Title: Proteus mirabilis rplF (Large ribosomal subunit protein uL6)

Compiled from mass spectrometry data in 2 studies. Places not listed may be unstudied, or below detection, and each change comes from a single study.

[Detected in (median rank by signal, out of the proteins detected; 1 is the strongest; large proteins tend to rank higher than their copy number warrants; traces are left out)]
biofilm (Proteus mirabilis with Escherichia coli) | rank 44 of 5300 (1 study)
biofilm (Proteus mirabilis with Escherichia coli with Enterococcus faecalis) | rank 50 of 5700 (1 study)
biofilm (Proteus mirabilis with Enterococcus faecalis) | rank 57 of 5000 (1 study)
cultured cells | rank 40 of 1700 (1 study)